TG 4:0_12:0_16:1

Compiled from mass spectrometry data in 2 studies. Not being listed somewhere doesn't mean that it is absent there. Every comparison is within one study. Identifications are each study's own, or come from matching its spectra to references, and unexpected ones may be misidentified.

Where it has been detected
• bone (Homo sapiens) | 1 study
• adipocyte spheroids (Homo sapiens) | 1 study

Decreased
• 1 µM forskolin (3 h, lipolysis) vs DMSO control — TERT-hWA adipocyte spheroids — 1.8-fold (n=3)